**ADNP interactome in mouse embryonic stem cells: tagged ADNP pull-down versus untagged parental cells**

ADNP is a zinc-finger transcription factor that forms the ChAHP complex with the chromatin remodeler CHD4 and the HP1 proteins, and it binds specific sites, including retrotransposons, where it represses transcription and competes with CTCF. ADNP carrying a 3xFLAG-V5 tag was immunoprecipitated from mouse embryonic stem cells. The same pull-down from the untagged parental line serves as the background control, so enrichment marks likely interaction partners and not cellular abundance.

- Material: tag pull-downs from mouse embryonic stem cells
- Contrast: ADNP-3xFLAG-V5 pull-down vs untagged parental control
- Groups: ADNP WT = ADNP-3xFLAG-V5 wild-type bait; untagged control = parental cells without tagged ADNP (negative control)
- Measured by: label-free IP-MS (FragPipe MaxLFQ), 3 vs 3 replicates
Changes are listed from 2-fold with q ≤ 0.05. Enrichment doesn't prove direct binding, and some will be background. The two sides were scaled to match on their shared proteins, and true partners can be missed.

Of 310 proteins compared, 19 were enriched.

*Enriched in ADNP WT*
- Cbx3 – Chromobox protein homolog 3: 23×
- L1td1 – LINE-1 type transposase domain-containing protein 1: 3.1×
- Pawr – PRKC apoptosis WT1 regulator protein: 2.5×
- Igf2bp1 – Insulin-like growth factor 2 mRNA-binding protein 1: 2.3×
- Smarca5 – SWI/SNF-related matrix-associated actin-dependent regulator of chromatin subfamily A member 5: 2.3×
- Banf1 – Barrier-to-autointegration factor: 2.3×
- Dynll1 – Dynein light chain 1, cytoplasmic: 2×

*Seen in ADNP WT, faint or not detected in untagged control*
- Adnp – Activity-dependent neuroprotector homeobox protein: 3/3 replicates
- Chd4 – Chromodomain-helicase-DNA-binding protein 4: 3/3 replicates
- Cbx1 – Chromobox protein homolog 1: 3/3 replicates
- Rcor2 – REST corepressor 2: 3/3 replicates
- Zmym5 – Zinc finger MYM-type protein 5: 3/3 replicates
- Daxx – Death domain-associated protein 6: 3/3 replicates
- Unc45a – Protein unc-45 homolog A: 3/3 replicates
- Brix1 – Ribosome biogenesis protein BRX1 homolog: 3/3 replicates
- Hdac1 – Histone deacetylase 1: 3/3 replicates
- Zmym3 – Zinc finger MYM-type protein 3: 3/3 replicates
- Top1 – DNA topoisomerase 1: 3/3 replicates
- Fmr1 – Fragile X messenger ribonucleoprotein 1: 3/3 replicates

ADNP, CHD4 and the HP1 proteins CBX1 and CBX3 are among the strongest enrichments, which together make up the ChAHP complex. Several other chromatin factors are recovered with the bait, including HDAC1, RCOR2, DAXX, TOP1 and the ZMYM proteins ZMYM3 and ZMYM5. RNA-binding proteins such as IGF2BP1 and FMR1 are more likely indirect or nonspecific partners.